Title: Pyruvate kinase (At5g63680), Arabidopsis thaliana

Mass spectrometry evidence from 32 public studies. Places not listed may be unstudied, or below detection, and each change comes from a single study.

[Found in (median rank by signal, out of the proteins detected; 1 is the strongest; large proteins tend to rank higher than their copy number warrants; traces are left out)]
leaf epidermis (Arabidopsis thaliana with Fusarium graminearum) | rank 660 of 3600 (1 study)
leaf epidermis | rank 700 of 3700 (1 study)
cultured cells | rank 1000 of 4700 (2 studies, 500 to 1600)
leaf trichomes | rank 490 of 940 (1 study)
leaf | rank 820 of 2500 (6 studies, 630 to 1800)
mature pollen | rank 1100 of 3700 (1 study)
seedling (Arabidopsis thaliana with Actinacidiphila bryophytorum) | rank 960 of 2400 (1 study)
whole plant | rank 1400 of 4500 (4 studies, 410 to 2500)
seedling (Arabidopsis thaliana with Actinacidiphila cocklensis) | rank 1100 of 2400 (1 study)
seedling | rank 1800 of 3900 (12 studies, middle half 1000 to 2400)
root | rank 2600 of 6600 (3 studies, 770 to 3000)
shoot | rank 2000 of 3700 (3 studies, 1500 to 2300)

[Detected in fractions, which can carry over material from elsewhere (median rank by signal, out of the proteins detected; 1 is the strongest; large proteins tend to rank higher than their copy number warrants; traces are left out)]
cell suspension culture, soluble fraction | rank 340 of 6000 (1 study)

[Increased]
3-day-old Arabidopsis thaliana seedlings | bpg2 mutant with heterozygous uS10c deletion vs wild type | 2-fold (n=3)
seedlings of Arabidopsis thaliana Col-0 | 150 mM NaCl for 2 days vs untreated, in Col-0 | 1.9-fold (n=3)
whole Arabidopsis thaliana plants | var1-1 mutant vs wild type, under cold stress at 12 °C | 2.6-fold (n=3)